Hspa4, Heat shock 70 kDa protein 4, Mus musculus [Q61316] (entries 1 to 299 of 599)

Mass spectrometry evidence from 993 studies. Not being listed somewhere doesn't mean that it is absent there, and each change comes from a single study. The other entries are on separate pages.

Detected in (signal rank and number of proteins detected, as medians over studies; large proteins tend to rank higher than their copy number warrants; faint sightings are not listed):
gastruloids: #18 of 5000 (1 study)
NSC-34 cells: #23 of 6300 (1 study)
B16 cells: #22 of 5600 (1 study)
ML-1 cells: #26 of 7000 (1 study)
KPK cells: #22 of 3700 (1 study)
LLC cells: #28 of 5500 (1 study)
B16-F10 cells: #37 of 7400 (1 study)
MH22a cells: #36 of 6300 (1 study)
lymph node T cells: #41 of 7000 (1 study)
spermatogonia: #40 of 5900 (2 studies, 12 to 67)
N9 microglia: #43 of 6300 (1 study)
lung fibroblasts: #49 of 7100 (1 study)
E0771 cells: #47 of 6000 (1 study)
retinal progenitor cells: #42 of 4700 (1 study)
embryo head: #53 of 7400 (1 study)
muscle satellite cells: #39 of 2700 (1 study)
blood progenitor cells: #72 of 8300 (1 study)
mini-oocytes: #66 of 6000 (1 study)
activated CD4+ T cells: #59 of 4600 (2 studies, 54 to 64)
cortical astrocytes: #54 of 3900 (2 studies, 44 to 65)
spermatocytes: #76 of 7000 (1 study)
skin fibroblasts: #68 of 5400 (1 study)
neocortex: #67 of 5100 (1 study)
head: #73 of 5800 (1 study)
spinal cord neural stem cells: #71 of 5400 (1 study)
NCU10K cells: #59 of 3600 (1 study)
Hoxb8-FL cells: #52 of 2600 (1 study)
ventral tegmental area: #58 of 3200 (1 study)
cortical neurons (Mus musculus with West Nile virus): #75 of 4800 (1 study)
prefrontal cortex: #82 of 5600 (4 studies, 58 to 140)
posterior presomitic mesoderm: #96 of 7400 (1 study)
anterior presomitic mesoderm: #97 of 7500 (1 study)
CGR8 cells: #89 of 6000 (1 study)
somites: #100 of 7500 (1 study)
reticulocytes: #52 of 2000 (1 study)
MPC3 cells: #59 of 2500 (1 study)
testis: #86 of 5200 (9 studies, middle half 70 to 160)
LM3 cells: #91 of 5800 (1 study)
cultured hippocampal neurons: #80 of 4400 (1 study)
bone marrow pro/pre-B cells: #79 of 4200 (1 study)
cortical cultures (Mus musculus with Human alphaherpesvirus 1): #79 of 4100 (1 study)
TtT/GF cells: #55 of 2000 (1 study)
iKras PDAC cells: #90 of 5100 (1 study)
KP-1 cells: #76 of 3600 (1 study)
fibroblasts: #100 of 6400 (2 studies, 83 to 120)
spinal cord stem cell cultures: #93 of 4900 (1 study)
activated B cells: #120 of 7800 (2 studies, 91 to 140)
diaphragm: #110 of 6100 (1 study)
bEnd.3 cells: #100 of 5300 (2 studies, 65 to 140)
NIH-3T3 cells: #88 of 4100 (10 studies, middle half 78 to 140)
Ba/F3 cells: #97 of 4900 (3 studies, 66 to 120)
forebrain: #96 of 4700 (2 studies, 49 to 140)
thalamus: #100 of 5200 (2 studies, 61 to 150)
germinal vesicle oocytes: #90 of 3800 (2 studies, 82 to 98)
liver sinusoidal endothelial cells: #120 of 6500 (1 study)
embryo: #110 of 5400 (2 studies, 38 to 180)
full-grown oocytes: #88 of 3200 (2 studies, 83 to 92)
cardiac endothelial cells: #72 of 2100 (1 study)
MutuDC cells: #120 of 6400 (1 study)
pericytes: #110 of 5000 (1 study)
B cells: #120 of 6000 (3 studies, 69 to 170)
Th17 cells: #110 of 4600 (2 studies, 99 to 120)
preosteoclasts: #120 of 5600 (1 study)
embryonic stem cells: #110 of 5000 (25 studies, middle half 28 to 200)
lung adenocarcinoma cells: #120 of 5500 (1 study)
cortico-hippocampal neurons: #100 of 3800 (1 study)
RAW264.7 cells (Mus musculus with Streptococcus suis): #88 of 2800 (1 study)
lens: #92 of 3100 (2 studies, 67 to 120)
round spermatids: #130 of 6100 (2 studies, 78 to 190)
primary neurons: #120 of 5000 (2 studies, 120 to 130)
late 2-cell embryo: #130 of 5200 (2 studies, 120 to 140)
lens fiber cells: #86 of 2300 (1 study)
Th2 cells: #150 of 7200 (2 studies, 140 to 170)
lung tumor: #130 of 5000 (2 studies, 110 to 150)
activated splenocytes: #130 of 5000 (1 study)
late 1-cell embryo: #130 of 5200 (2 studies, 130 to 140)
sublingual gland: #120 of 3900 (1 study)
cytotoxic T cells: #150 of 6600 (5 studies, 81 to 170)
lung tumor-derived cells: #80 of 1800 (1 study)
AML cells: #140 of 5600 (1 study)
preCFU-E bone marrow progenitors: #130 of 4400 (1 study)
MII oocytes: #120 of 3800 (4 studies, 100 to 140)
spleen B cells: #150 of 5900 (2 studies, 130 to 160)
immortalized macrophages: #110 of 3400 (2 studies, 110 to 120)
hippocampal slice culture: #82 of 1800 (1 study)
preMegE bone marrow progenitors: #130 of 4200 (1 study)
blood basophils: #120 of 3700 (1 study)
8-cell embryo: #87 of 1900 (4 studies, 82 to 130)
fetal liver HSPCs: #120 of 3800 (1 study)
oocytes: #91 of 2000 (8 studies, middle half 82 to 150)
alveolar type 2 cells: #120 of 3700 (1 study)
1-cell embryo: #93 of 2000 (2 studies, 80 to 110)
spleen T cells: #120 of 3300 (1 study)
CLU177 cells: #140 of 4100 (1 study)
hematopoietic stem cells: #89 of 1500 (3 studies, 61 to 390)
PMJ2-R cells: #44 of 370 (1 study)
2-cell embryo: #98 of 1800 (2 studies, 91 to 110)
neural retina: #180 of 6200 (2 studies, 110 to 250)
4-cell embryo: #96 of 1700 (4 studies, 85 to 130)
metaphase II oocytes: #94 of 1600 (1 study)
pluripotent stem cells: #200 of 7000 (1 study)
T cells: #170 of 5100 (4 studies, 75 to 320)
bone marrow inflammatory monocytes: #190 of 6700 (1 study)
peritoneal mast cells: #160 of 4700 (1 study)
submandibular gland: #150 of 3900 (1 study)
podocytes: #180 of 5500 (2 studies, 140 to 220)
back skin: #150 of 3600 (1 study)
lineage-negative bone marrow cells: #160 of 4000 (1 study)
peritoneal exudate cells: #170 of 4700 (1 study)
morula: #120 of 2400 (4 studies, 95 to 510)
ovary: #210 of 6900 (2 studies, 160 to 270)
midbrain: #180 of 5100 (1 study)
EpH4 cells: #110 of 1800 (1 study)
BV-2 cells: #200 of 6000 (5 studies, 94 to 260)
cortical cultures: #130 of 2700 (2 studies, 87 to 180)
kidney medullary cells: #170 of 4200 (1 study)
naive CD4+ T cells: #160 of 3500 (4 studies, 81 to 270)
cerebral cortex: #180 of 4400 (16 studies, middle half 110 to 290)
reprogrammed hepatocytes: #170 of 3800 (1 study)
IMG microglial cells: #240 of 7700 (2 studies, 170 to 300)
liver endothelial cells: #170 of 4100 (1 study)
blastocyst: #170 of 4200 (5 studies, 120 to 450)
colonic mucus: #100 of 1500 (1 study)
neural stem cells: #160 of 3600 (4 studies, 98 to 320)
bone marrow monocytes: #170 of 4100 (1 study)
neuroblastoma tumor: #250 of 8200 (2 studies, 220 to 270)
suprachiasmatic nucleus: #100 of 1500 (1 study)
Pfa1 cells: #170 of 4100 (1 study)
T-cell blasts: #180 of 4100 (1 study)
brain: #180 of 4400 (48 studies, middle half 99 to 310)
hippocampus: #170 of 4100 (48 studies, middle half 130 to 260)
flexor digitorum brevis muscle: #110 of 1700 (1 study)
cortical projection neurons: #100 of 1400 (1 study)
cortical thymic epithelial cells: #150 of 2900 (1 study)
naive CD8+ T cells: #190 of 4700 (2 studies, 170 to 210)
colon epithelial cells: #190 of 4700 (5 studies, 110 to 950)
pre-B cells: #160 of 3000 (2 studies, 130 to 180)
C2C12 myoblasts: #120 of 1700 (1 study)
striatum: #200 of 4700 (11 studies, middle half 140 to 260)
osteoclasts: #170 of 3400 (1 study)
dendritic cells: #70 of 560 (1 study)
intestinal organoids: #200 of 4600 (3 studies, 160 to 530)
brainstem: #210 of 5000 (2 studies, 41 to 380)
dorsal root ganglion macrophages: #130 of 1900 (1 study)
CD4+ T cells: #240 of 6100 (9 studies, middle half 200 to 380)
pancreatic epithelial cells: #230 of 5400 (1 study)
glomeruli: #310 of 9700 (1 study)
tail tendon: #150 of 2300 (1 study)
mast cells: #260 of 6600 (1 study)
blood myeloid cells: #250 of 6000 (1 study)
pancreatic cancer organoids: #230 of 5100 (1 study)
muscle: #190 of 3500 (3 studies, 180 to 210)
lung neutrophils: #200 of 4000 (2 studies, 130 to 280)
splenic CD4+ T cells: #140 of 1700 (1 study)
corpus callosum: #240 of 5100 (2 studies, 190 to 280)
cortical neurons: #230 of 4900 (9 studies, middle half 84 to 300)
cancer-associated fibroblasts: #250 of 5500 (1 study)
thymus: #300 of 7800 (3 studies, 68 to 320)
retina: #190 of 3000 (16 studies, middle half 85 to 380)
embryonic cerebral cortex: #270 of 6200 (2 studies, 260 to 290)
tenocytes: #270 of 6200 (1 study)
cortex: #180 of 2500 (5 studies, 100 to 340)
embryonic fibroblasts: #240 of 4800 (26 studies, middle half 140 to 350)
olfactory bulb: #220 of 3600 (3 studies, 110 to 360)
CD8+ T cells: #290 of 6500 (15 studies, middle half 140 to 410)
spinal cord macrophages: #330 of 8400 (1 study)
primary myoblasts: #260 of 5000 (2 studies, 220 to 290)
medial forebrain bundle: #140 of 1500 (1 study)
colon epithelium (Mus musculus with Citrobacter rodentium): #290 of 6300 (1 study)
natural killer cells: #240 of 4600 (2 studies, 120 to 370)
ventral mesencephalon: #140 of 1500 (1 study)
Neuro-2a cells: #210 of 3500 (3 studies, 190 to 540)
distal colon: #280 of 6000 (1 study)
spleen: #280 of 6100 (13 studies, middle half 90 to 450)
cecum: #240 of 4200 (1 study)
Y1 cells: #220 of 3400 (1 study)
induced regulatory T cells: #230 of 3800 (1 study)
mixed forebrain culture: #220 of 3300 (1 study)
mIMCD-3 cells: #270 of 5100 (2 studies, 140 to 400)
caudate putamen: #140 of 1500 (1 study)
LSK hematopoietic stem and progenitor cells: #150 of 1500 (1 study)
RAW264.7 cells: #240 of 3800 (6 studies, 120 to 410)
C2C12 cells: #300 of 6100 (2 studies, 290 to 310)
CT26 cells: #180 of 2100 (1 study)
rectus femoris muscle: #210 of 2700 (1 study)
motor cortex: #180 of 2100 (1 study)
proximal colon: #320 of 5900 (1 study)
spinal cord: #230 of 3300 (6 studies, 54 to 400)
nucleus accumbens: #170 of 1700 (4 studies, 63 to 200)
AML12 cells: #260 of 4100 (3 studies, 82 to 270)
alveolar macrophages: #260 of 4000 (1 study)
neural progenitor cells: #200 of 2400 (3 studies, 99 to 490)
cardiac outflow tract: #330 of 6200 (1 study)
synovial fluid: #190 of 2000 (1 study)
right atrium: #320 of 5500 (2 studies, 250 to 390)
small cell lung cancer cells: #320 of 5700 (1 study)
left atrium: #310 of 5300 (2 studies, 240 to 390)
activated T cells: #200 of 2300 (1 study)
medial prefrontal cortex: #210 of 2400 (1 study)
microglia: #330 of 5600 (10 studies, middle half 260 to 570)
frontal cortex: #290 of 4200 (3 studies, 240 to 360)
glomerular endothelial cells: #290 of 4000 (1 study)
epididymal white adipose tissue: #320 of 4800 (5 studies, 66 to 930)
hippocampal neurons: #400 of 7300 (2 studies, 200 to 600)
hypothalamus: #290 of 3900 (9 studies, middle half 210 to 320)
pancreatic islets: #350 of 5500 (7 studies, 45 to 750)
pancreatic cancer cells: #400 of 7100 (1 study)
oocytes and preimplantation embryos: #240 of 2600 (1 study)
hepatoma cells: #440 of 8600 (1 study)
forepaw: #290 of 3500 (1 study)
cone photoreceptors: #160 of 1100 (1 study)
Hoxb8 progenitor cells: #350 of 4800 (1 study)
heart infarct border zone: #270 of 2900 (1 study)
monocytic MDSCs: #220 of 1900 (1 study)
cochlea: #180 of 1300 (1 study)
3T3-L1 adipocytes: #280 of 3000 (1 study)
cerebellum: #300 of 3500 (12 studies, middle half 240 to 380)
dorsal root ganglion: #460 of 7900 (3 studies, 190 to 480)
bone marrow-derived macrophages: #310 of 3600 (13 studies, middle half 210 to 530)
large intestine: #440 of 7300 (1 study)
bone marrow-derived dendritic cells (Mus musculus with Murine coronavirus): #260 of 2600 (1 study)
colon: #300 of 3300 (12 studies, middle half 250 to 520)
lymph node fibroblastic reticular cells: #280 of 2800 (1 study)
inhibitory forebrain neurons: #330 of 3800 (1 study)
marginal zone B cells: #380 of 4900 (1 study)
splenic marginal zone B cells: #380 of 4900 (1 study)
macrophages: #420 of 5500 (2 studies, 290 to 540)
immortalized bone marrow-derived macrophages: #370 of 4400 (5 studies, 81 to 430)
lung: #400 of 5000 (22 studies, middle half 170 to 640)
small intestine: #410 of 5200 (3 studies, 380 to 510)
bone marrow-derived dendritic cells: #310 of 2900 (2 studies, 250 to 370)
quadriceps muscle: #320 of 3100 (3 studies, 200 to 910)
cultured microglia: #490 of 7000 (1 study)
dentate gyrus: #360 of 3800 (2 studies, 180 to 540)
mammary tumor cells: #310 of 2800 (2 studies, 56 to 560)
Hoxb8-derived macrophages: #420 of 5100 (2 studies, 350 to 490)
femur: #460 of 6200 (1 study)
cortical GFP-negative cells: #370 of 3900 (2 studies, 360 to 380)
heart left ventricle: #280 of 2200 (7 studies, 150 to 360)
left ventricle: #410 of 4700 (6 studies, 230 to 1100)
right ventricle: #410 of 4800 (4 studies, 300 to 1200)
γδT17 cells: #470 of 6100 (1 study)
sciatic nerve: #480 of 6400 (5 studies, 170 to 690)
forebrain excitatory neurons: #420 of 4700 (1 study)
pulmonary artery smooth muscle cells: #290 of 2200 (1 study)
forearm bone: #500 of 6400 (1 study)
brain interstitial fluid: #140 of 510 (1 study)
stomach: #560 of 7700 (3 studies, 550 to 740)
gonadal adipose tissue: #510 of 6400 (1 study)
leukemia stem cells: #500 of 6100 (2 studies, 460 to 540)
kidney: #450 of 4800 (28 studies, middle half 260 to 640)
Pfa1 embryonic fibroblasts: #280 of 1900 (1 study)
GT1-7 cells: #400 of 3700 (1 study)
mesangial cells: #390 of 3500 (1 study)
bone marrow neutrophils: #400 of 3700 (4 studies, 180 to 960)
MEF cells: #470 of 5100 (1 study)
granulosa cells: #380 of 3200 (1 study)
pelvis: #520 of 6100 (1 study)
Purkinje cells: #340 of 2600 (1 study)
thoracic aorta: #440 of 4400 (2 studies, 360 to 530)
RIL-175 cells: #300 of 1900 (1 study)
hematopoietic progenitor cells: #560 of 6600 (1 study)
dentate gyrus granule cell layer: #420 of 3700 (1 study)
peritoneal macrophages: #570 of 6800 (1 study)
pancreas: #480 of 4800 (4 studies, 140 to 1000)
kidney glomerulus: #650 of 8800 (1 study)
bronchoalveolar lavage fluid: #300 of 1900 (2 studies, 160 to 440)
subcutaneous white adipose tissue: #550 of 6100 (3 studies, 350 to 900)
calvarial osteoblasts: #490 of 4800 (1 study)
paw skin: #590 of 6900 (2 studies, 560 to 620)
visceral adipose tissue: #560 of 6300 (2 studies, 520 to 610)
J774A.1 cells: #550 of 5900 (1 study)
seminal vesicle: #170 of 560 (1 study)
gastric epithelial cells: #480 of 4400 (1 study)
kidney abscess (Mus musculus with Staphylococcus aureus): #330 of 2100 (1 study)
colon crypt stem cells: #290 of 1600 (1 study)
hippocampal CA pyramidal cell layer: #450 of 3800 (1 study)
jejunum: #490 of 4500 (4 studies, 100 to 1300)
pancreatic beta cells: #380 of 2700 (2 studies, 340 to 420)
heart: #430 of 3400 (37 studies, middle half 270 to 530)
Paneth cells: #500 of 4600 (1 study)
Paneth cells (Mus musculus with Salmonella enterica): #500 of 4600 (1 study)
bone marrow: #380 of 2600 (5 studies, 240 to 500)
Hepa 1-6 cells: #590 of 6100 (2 studies, 270 to 910)
astrocytes: #630 of 6800 (2 studies, 260 to 1000)
sperm: #500 of 4200 (3 studies, 350 to 890)
abscess interface (Mus musculus with Staphylococcus aureus): #360 of 2200 (1 study)
brown adipose tissue: #490 of 3800 (12 studies, middle half 360 to 570)
calvaria: #530 of 4600 (1 study)
muscle stem cells: #610 of 5900 (2 studies, 180 to 1000)
BMA3.1A7 cells: #600 of 5500 (1 study)
ileum: #320 of 1600 (3 studies, 290 to 420)
subcutaneous adipose tissue: #650 of 6200 (2 studies, 550 to 750)
cardiomyocytes: #350 of 1800 (3 studies, 210 to 430)
aortic root: #410 of 2400 (1 study)
embryonic heart ventricle: #190 of 500 (1 study)
muscle-tendon junction: #500 of 3400 (1 study)
intestine: #660 of 6000 (4 studies, 75 to 1100)
nucleus pulposus: #560 of 4300 (1 study)